Title: MSMEG_5706 (DNA or RNA helicase of superfamily protein II) in Mycolicibacterium smegmatis

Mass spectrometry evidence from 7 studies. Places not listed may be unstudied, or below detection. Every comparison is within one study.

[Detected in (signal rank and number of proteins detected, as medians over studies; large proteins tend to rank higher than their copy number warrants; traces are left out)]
cultured cells | no. 750 of 3200 (6 studies, 530 to 1100)

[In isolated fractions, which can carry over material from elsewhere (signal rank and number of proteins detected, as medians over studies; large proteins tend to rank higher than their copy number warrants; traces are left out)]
cultured cells, ribosomes | no. 230 of 3100 (1 study)
cultured cells, soluble fraction | no. 470 of 1600 (1 study)